Xaa-Pro dipeptidase (PEPD) in Homo sapiens (entries 1 to 275 of 1100)

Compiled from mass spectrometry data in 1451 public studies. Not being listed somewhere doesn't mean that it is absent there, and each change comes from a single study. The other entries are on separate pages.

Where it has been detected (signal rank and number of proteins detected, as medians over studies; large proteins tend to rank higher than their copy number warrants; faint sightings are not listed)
  jejunal mucosa	no. 73 of 6400 (1 study)
  jejunal enterocytes	no. 120 of 6200 (1 study)
  patient-derived glioblastoma cells	no. 97 of 4100 (1 study)
  92-1 cells	no. 140 of 2900 (1 study)
  LPS141 cells	no. 220 of 6600 (1 study)
  cultured adipocytes	no. 230 of 6000 (1 study)
  SaOS-2 cells	no. 270 of 7000 (1 study)
  skin mast cells	no. 180 of 2900 (1 study)
  circulating osteoprogenitor cells	no. 180 of 2900 (1 study)
  UPMD2 cells	no. 200 of 3200 (1 study)
  hepatic progenitor cells	no. 200 of 3400 (1 study)
  adipose tissue mast cells	no. 200 of 3000 (1 study)
  kidney tubulointerstitium	no. 310 of 6800 (1 study)
  jejunum	no. 50 of 160 (1 study)
  dermal interstitial fluid	no. 150 of 1300 (1 study)
  terminal ileum	no. 170 of 1500 (1 study)
  UPMM3 cells	no. 240 of 3200 (1 study)
  UPMM2 cells	no. 260 of 3000 (1 study)
  HCCLM3 cells	no. 360 of 5800 (1 study)
  Huh-7 Lunet cells	no. 250 of 2700 (1 study)
  monocyte-derived macrophages	no. 360 of 5700 (7 studies, 260 to 2300)
  ileum	no. 290 of 3500 (1 study)
  choroid plexus organoids	no. 400 of 6300 (1 study)
  iPSC-derived macrophages	no. 350 of 4500 (4 studies, 210 to 400)
  lung endothelial cells	no. 480 of 8500 (1 study)
  cardiac endothelial cells	no. 490 of 8400 (1 study)
  liver endothelial cells	no. 500 of 8400 (1 study)
  NCM460 cells	no. 200 of 1300 (1 study)
  kidney endothelial cells	no. 500 of 8500 (1 study)
  brain endothelial cells	no. 510 of 8500 (1 study)
  SET-2 cells	no. 430 of 5900 (1 study)
  tubulointerstitium	no. 200 of 1300 (1 study)
  microglia	no. 490 of 7200 (1 study)
  hESC-derived organoids	no. 490 of 7200 (1 study)
  skin-derived mast cells	no. 370 of 4100 (1 study)
  kidney cortex	no. 400 of 4600 (2 studies, 280 to 520)
  WaGa cells (Homo sapiens with Merkel cell polyomavirus)	no. 380 of 4200 (1 study)
  internal thoracic artery endothelial cells	no. 330 of 3000 (1 study)
  HEK293 Flp-In cells	no. 550 of 8400 (1 study)
  MNT-1 cells	no. 460 of 5800 (2 studies, 390 to 520)
  brain organoids (Homo sapiens with Oropouche virus)	no. 440 of 5200 (1 study)
  blood outgrowth endothelial cells	no. 560 of 8300 (1 study)
  KG-1a cells	no. 490 of 6000 (1 study)
  organotypic epidermis	no. 520 of 6700 (1 study)
  kidney	no. 340 of 2700 (10 studies, middle half 240 to 390)
  IVF culture medium	no. 63 of 90 (1 study)
  SK-MEL-28 cells	no. 560 of 7000 (2 studies, 430 to 690)
  osteoblasts	no. 590 of 7100 (1 study)
  carotid artery	no. 330 of 2200 (1 study)
  pancreatic neuroendocrine neoplasm	no. 590 of 7000 (1 study)
  KURAMOCHI cells	no. 510 of 5100 (1 study)
  osteosarcoma cells	no. 610 of 7100 (1 study)
  MEG-01 cells	no. 620 of 7300 (2 studies, 490 to 740)
  NCI-H660 cells	no. 720 of 9500 (1 study)
  HepaRG cells	no. 350 of 2200 (3 studies, 180 to 500)
  PC-3 and PC-3M cells	no. 380 of 2600 (1 study)
  OMM2.5 cells	no. 430 of 3400 (1 study)
  H1299 cells	no. 640 of 7300 (3 studies, 340 to 1600)
  jejunal enteroids	no. 620 of 6700 (1 study)
  C3A cells	no. 440 of 3400 (1 study)
  bile	no. 340 of 2000 (2 studies, 280 to 400)
  HEL92.1.7 cells	no. 580 of 5800 (1 study)
  cerebral thrombus	no. 180 of 530 (1 study)
  iPSC-derived microglia	no. 530 of 4800 (4 studies, 280 to 910)
  synovial fibroblasts	no. 600 of 6000 (1 study)
  brain microvascular endothelial cells	no. 540 of 4900 (5 studies, 480 to 1400)
  LS1034 cells	no. 700 of 7900 (1 study)
  lymph node perfusate	no. 300 of 1500 (1 study)
  HCA2 fibroblasts	no. 350 of 2000 (1 study)
  HFFF2 cells (Homo sapiens with Human betaherpesvirus 5)	no. 650 of 6800 (1 study)
  NB1 cells	no. 730 of 8300 (2 studies, 720 to 730)
  A549 cells (Homo sapiens with Influenza B virus)	no. 580 of 5300 (1 study)
  A549 cells (Homo sapiens with Influenza A virus)	no. 670 of 7100 (4 studies, 620 to 1100)
  synovial membrane	no. 670 of 7000 (1 study)
  PeTa cells	no. 500 of 3700 (1 study)
  Caco-2 cells	no. 550 of 4500 (7 studies, 430 to 1200)
  H1688 cells	no. 380 of 2200 (1 study)
  Huh1 cells	no. 630 of 5900 (2 studies, 480 to 780)
  endothelial colony forming cells	no. 760 of 8300 (1 study)
  CHP-212 cells	no. 370 of 1900 (1 study)
  HUVEC	no. 690 of 6300 (6 studies, 500 to 1200)
  stem cell-derived islets	no. 600 of 4700 (1 study)
  NIH:OVCAR-3 cells	no. 620 of 4900 (1 study)
  primary hepatocytes	no. 620 of 4900 (3 studies, 460 to 640)
  CaOV3 cells	no. 630 of 5000 (1 study)
  Flp-In 293 cells	no. 780 of 7700 (1 study)
  SW1463 cells	no. 830 of 8600 (1 study)
  melanoma	no. 770 of 7300 (3 studies, 520 to 880)
  aortic endothelial cells	no. 700 of 6100 (2 studies, 500 to 910)
  UT-7 cells	no. 700 of 5900 (1 study)
  differentiated neural progenitor cells	no. 710 of 5900 (1 study)
  DU145 cells	no. 720 of 6200 (2 studies, 670 to 780)
  WM239A cells	no. 780 of 7200 (1 study)
  hepatocyte-like cells	no. 530 of 3300 (1 study)
  MUTZ-3 cells	no. 600 of 4200 (1 study)
  RD cells	no. 820 of 7700 (2 studies, 400 to 1200)
  cancer-associated fibroblasts	no. 760 of 6700 (2 studies, 580 to 950)
  OVSAHO cells	no. 660 of 5000 (1 study)
  Hs68 cells	no. 320 of 1200 (1 study)
  bone marrow stromal cells	no. 510 of 2800 (2 studies, 320 to 690)
  macrophages	no. 580 of 3600 (2 studies, 460 to 700)
  BLM cells	no. 850 of 7700 (1 study)
  AGS cells	no. 700 of 5300 (3 studies, 640 to 850)
  coronary artery endothelial cells	no. 610 of 3900 (4 studies, 350 to 840)
  hematopoietic stem cells	no. 570 of 3500 (1 study)
  gingival fibroblasts (Homo sapiens with Human alphaherpesvirus 1)	no. 700 of 5200 (1 study)
  glomerulus	no. 420 of 1800 (5 studies, 250 to 780)
  duodenum	no. 360 of 1300 (2 studies, 330 to 380)
  stool	no. 190 of 370 (1 study)
  NLF cells	no. 580 of 3600 (1 study)
  3D bone model	no. 570 of 3300 (1 study)
  adrenal medulla	no. 480 of 2400 (1 study)
  PSN1 cells	no. 920 of 8900 (1 study)
  A549 cells	no. 780 of 6200 (29 studies, middle half 600 to 1000)
  HFFF2 cells	no. 810 of 6700 (1 study)
  ReN-derived astrocytes	no. 480 of 2300 (1 study)
  U251 cells	no. 740 of 5400 (3 studies, 710 to 1100)
  imBMEP-A cells	no. 590 of 3500 (1 study)
  ileal surface epithelium	no. 330 of 1100 (1 study)
  LUHMES cells	no. 690 of 4700 (2 studies, 480 to 900)
  lung microvascular endothelial cells	no. 680 of 4600 (1 study)
  cervical squamous cell carcinoma cells	no. 810 of 6300 (1 study)
  SH-SY5Y cells	no. 850 of 7100 (16 studies, middle half 520 to 1200)
  skeletal muscle myotubes	no. 590 of 3400 (2 studies, 590 to 600)
  red blood cells	no. 290 of 800 (4 studies, 200 to 490)
  HFF-1 cells	no. 700 of 4700 (4 studies, 650 to 1400)
  MD55A3 cells	no. 890 of 7700 (1 study)
  foreskin fibroblasts	no. 560 of 3000 (3 studies, 390 to 1100)
  CA1 region of hippocampus	no. 750 of 5300 (1 study)
  Hep3B2.1-7 cells	no. 840 of 6600 (1 study)
  anterior lens capsule	no. 760 of 5500 (1 study)
  skin fibroblasts	no. 630 of 3800 (9 studies, middle half 550 to 1100)
  OE19 cells	no. 590 of 3200 (1 study)
  testicular peritubular cells	no. 520 of 2600 (2 studies, 280 to 760)
  HepAD38 cells	no. 680 of 4400 (1 study)
  induced neurons	no. 790 of 5900 (5 studies, 560 to 2400)
  tear fluid and conjunctival cells	no. 340 of 1100 (1 study)
  kidney tubules	no. 730 of 5000 (1 study)
  KG-1 cells	no. 810 of 6000 (1 study)
  astrocytes	no. 660 of 4000 (3 studies, 600 to 2500)
  medulloblastoma tumor	no. 960 of 8300 (1 study)
  kidney tubular epithelial cells	no. 1000 of 9200 (1 study)
  dental pulp stem cells	no. 700 of 4400 (1 study)
  MOLM-13 cells	no. 740 of 4800 (4 studies, 460 to 1200)
  Panc 10.05 cells	no. 780 of 5500 (1 study)
  mammary xenograft tumor (Homo sapiens with Mus musculus)	no. 960 of 8100 (1 study)
  LS180 cells	no. 1100 of 11000 (1 study)
  OECM-1 cells	no. 880 of 6700 (1 study)
  HT-29 cells	no. 930 of 7500 (5 studies, 650 to 3800)
  Panc-1 cells	no. 810 of 5600 (8 studies, middle half 780 to 960)
  DAOY cells	no. 830 of 5900 (2 studies, 700 to 970)
  giant cell tumor of bone cells	no. 920 of 7000 (1 study)
  neuroepithelial stem cells	no. 630 of 3200 (1 study)
  ECRF24 cells	no. 630 of 3300 (1 study)
  differentiated neurons	no. 630 of 3200 (1 study)
  KMS-34 cells	no. 760 of 4700 (1 study)
  GP2d cells	no. 880 of 6200 (1 study)
  intermediate monocytes	no. 720 of 4100 (1 study)
  SW620 cells	no. 910 of 6500 (5 studies, 710 to 1400)
  ocular surface	no. 450 of 1600 (1 study)
  mesenchymal stem cells	no. 930 of 6800 (3 studies, 880 to 4200)
  mature monocyte-derived dendritic cells	no. 700 of 3800 (1 study)
  3D intestinal model	no. 380 of 1100 (1 study)
  iPSC-derived astrocytes (Homo sapiens with JC polyomavirus)	no. 1000 of 7600 (1 study)
  A549-hACE2 cells	no. 940 of 6700 (1 study)
  thoracic aorta	no. 960 of 6800 (1 study)
  LX-2 cells	no. 990 of 7300 (2 studies, 900 to 1100)
  3D intestinal model (Homo sapiens with Entamoeba histolytica)	no. 410 of 1200 (1 study)
  medulloblastoma	no. 1000 of 7700 (2 studies, 920 to 1100)
  PC-3 cells	no. 890 of 5800 (10 studies, middle half 840 to 940)
  fibroblasts (Homo sapiens with human cytomegalovirus)	no. 950 of 6600 (1 study)
  glioblastoma	no. 690 of 3400 (8 studies, middle half 350 to 1100)
  surgical drain fluid	no. 480 of 1700 (1 study)
  mammary epithelial and breast cancer cell lines	no. 780 of 4300 (1 study)
  BJ-5ta cells	no. 950 of 6400 (1 study)
  pericytes	no. 960 of 6500 (1 study)
  lung	no. 860 of 5300 (6 studies, 660 to 1200)
  articular chondrocytes	no. 1000 of 7200 (1 study)
  Tig120 fibroblasts	no. 700 of 3500 (1 study)
  follicular fluid	no. 380 of 980 (1 study)
  nasal secretions	no. 450 of 1400 (1 study)
  aortic valve	no. 750 of 3800 (1 study)
  breast	no. 790 of 4200 (4 studies, 660 to 920)
  HT-1080 cells	no. 870 of 5000 (5 studies, 660 to 1800)
  monocyte-derived mature dendritic cells	no. 760 of 3900 (1 study)
  bronchoalveolar lavage fluid	no. 540 of 1900 (4 studies, 350 to 1400)
  Calu-3 cells (Homo sapiens with Severe acute respiratory syndrome coronavirus 2)	no. 1100 of 7400 (4 studies, 530 to 1800)
  gastric tumor tissue	no. 470 of 1500 (1 study)
  thrombus	no. 520 of 1800 (2 studies, 290 to 750)
  PEER cells	no. 720 of 3400 (1 study)
  small intestine epithelium	no. 370 of 890 (1 study)
  bone marrow mesenchymal progenitor cells	no. 730 of 3500 (1 study)
  BeWo b30 cells	no. 790 of 4000 (1 study)
  gastric tumor stroma	no. 490 of 1500 (1 study)
  umbilical vein endothelial cells	no. 800 of 4100 (6 studies, 240 to 1000)
  iPSC-derived neurons	no. 1000 of 6800 (6 studies, 620 to 2700)
  A549-hACE2 cells (Homo sapiens with Severe acute respiratory syndrome coronavirus 2)	no. 1000 of 6700 (1 study)
  SiHa cells (Homo sapiens with Human papillomavirus type 16)	no. 790 of 3900 (1 study)
  hippocampal graft (Homo sapiens with Mus musculus)	no. 1100 of 7600 (1 study)
  A549-ACE2 cells (Homo sapiens with Severe acute respiratory syndrome-related coronavirus)	no. 960 of 5700 (1 study)
  monocyte-derived dendritic cells	no. 580 of 2100 (1 study)
  cultured cancer cells	no. 1200 of 8300 (1 study)
  intestinal organoid monolayers (Homo sapiens with microbial community)	no. 1000 of 6300 (1 study)
  gastric tumor tissue immune cells	no. 520 of 1600 (1 study)
  mature monocyte-derived dendritic cells (Homo sapiens with human herpesvirus 1)	no. 780 of 3800 (1 study)
  high-grade glioma	no. 760 of 3500 (2 studies, 710 to 800)
  tumor	no. 1000 of 6200 (1 study)
  oral squamous cell carcinoma	no. 870 of 4600 (1 study)
  lentoid bodies	no. 1200 of 8700 (1 study)
  glomeruli	no. 520 of 1600 (3 studies, 360 to 800)
  dermal fibroblasts	no. 940 of 5300 (10 studies, middle half 670 to 1600)
  olfactory mucosa	no. 750 of 3300 (1 study)
  skull bone marrow	no. 850 of 4300 (1 study)
  metastatic pancreatic ductal adenocarcinoma tumor	no. 1100 of 7000 (1 study)
  entorhinal cortex	no. 900 of 4800 (1 study)
  OMM2.3 cells	no. 750 of 3300 (1 study)
  U-87 MG cells	no. 940 of 5200 (4 studies, 340 to 2000)
  MOLT-16 cells	no. 760 of 3400 (1 study)
  bladder cancer cell lines	no. 910 of 4900 (1 study)
  sonicate fluid	no. 570 of 1900 (2 studies, 390 to 740)
  HCC1937 cells	no. 840 of 4100 (1 study)
  iPSC-derived cortical neurons	no. 970 of 5500 (2 studies, 770 to 1200)
  feces	no. 330 of 610 (1 study)
  LOUCY cells	no. 800 of 3600 (1 study)
  1321N1 cells	no. 1400 of 11000 (1 study)
  Ewing sarcoma cells	no. 1100 of 7300 (1 study)
  placenta barrier model	no. 1100 of 7000 (1 study)
  liver	no. 910 of 4700 (20 studies, middle half 810 to 1200)
  SK-MEL-2 cells	no. 1100 of 6600 (1 study)
  endothelial cells	no. 880 of 4300 (1 study)
  olfactory neuroepithelial cells	no. 720 of 2900 (1 study)
  HFF-1 cells (Homo sapiens with Monkeypox virus)	no. 740 of 3000 (1 study)
  tear fluid	no. 660 of 2400 (7 studies, 280 to 1200)
  liver spheroids	no. 1000 of 5900 (1 study)
  pancreatic tumor	no. 960 of 5100 (4 studies, 810 to 2300)
  saliva	no. 380 of 800 (4 studies, 160 to 480)
  A549 cells (Homo sapiens with Severe acute respiratory syndrome coronavirus 2)	no. 860 of 4100 (4 studies, 480 to 1200)
  mature monocyte-derived dendritic cells (Homo sapiens with human herpesvirus 2)	no. 840 of 3800 (1 study)
  brain	no. 930 of 4700 (5 studies, 420 to 1500)
  blood plasma	no. 320 of 540 (16 studies, middle half 310 to 350)
  CCRF-CEM cells	no. 840 of 3600 (1 study)
  cerebral cortex	no. 1000 of 5500 (5 studies, 290 to 1200)
  A549-ACE2 cells	no. 1000 of 5700 (3 studies, 1000 to 1200)
  hepatocyte spheroids	no. 780 of 3200 (3 studies, 320 to 860)
  iPSC-derived endothelial cells	no. 1100 of 6700 (1 study)
  MDA-MB-415 cells	no. 880 of 4000 (1 study)
  monocyte-derived mature dendritic cells (Homo sapiens with Human alphaherpesvirus 1)	no. 870 of 3900 (1 study)
  skin	no. 790 of 3200 (10 studies, middle half 610 to 920)
  dermal lymphatic endothelial cells	no. 950 of 4600 (1 study)
  A549-ACE2 cells (Homo sapiens with Severe acute respiratory syndrome coronavirus 2)	no. 1100 of 5700 (3 studies, 930 to 1100)
  NCI-H2030 cells	no. 1100 of 5600 (2 studies, 640 to 1500)
  ovarian tumor	no. 1200 of 7300 (3 studies, 1200 to 1500)
  lens	no. 420 of 880 (2 studies, 340 to 490)
  SK-MEL-147 cells	no. 1300 of 8000 (1 study)
  OCI-AML5 cells	no. 1100 of 5900 (1 study)
  MV4-11 cells	no. 1100 of 6300 (6 studies, 570 to 2600)
  U2OS cells	no. 990 of 5000 (19 studies, middle half 800 to 1300)
  KARPAS-45 cells	no. 820 of 3400 (1 study)
  Patu-T cells	no. 740 of 2800 (1 study)
  SK-MEL-239 cells	no. 970 of 4700 (1 study)
  myospheres	no. 700 of 2500 (1 study)
  monocyte-derived mature dendritic cells (Homo sapiens with Human alphaherpesvirus 2)	no. 880 of 3900 (1 study)
  dermal microvascular endothelial cells	no. 1200 of 6700 (2 studies, 240 to 2100)
  pancreatic stellate cells	no. 730 of 2600 (2 studies, 710 to 750)
  HEK293T cells	no. 1000 of 5300 (43 studies, middle half 760 to 1400)
  TT cells	no. 1300 of 8100 (1 study)
  NT2-D1 cells	no. 1000 of 4800 (1 study)
  pancreatic duct-like organoids	no. 1000 of 5200 (2 studies, 770 to 1300)
  OVCAR-8 cells	no. 1100 of 6000 (3 studies, 1000 to 1500)
  CD4+CCR6+ T cells	no. 1000 of 5000 (1 study)
  fibroblasts (Homo sapiens with Murine respirovirus)	no. 1200 of 7300 (1 study)
  SW480 cells	no. 1200 of 6500 (9 studies, middle half 930 to 1200)
  A549 cells (Homo sapiens with Human adenovirus C serotype 5)	no. 1100 of 5600 (1 study)
  fibroblasts	no. 1200 of 6800 (5 studies, 750 to 2200)
  pericytes (Homo sapiens with Human immunodeficiency virus 1 with Severe acute respiratory syndrome coronavirus 2)	no. 1200 of 6500 (1 study)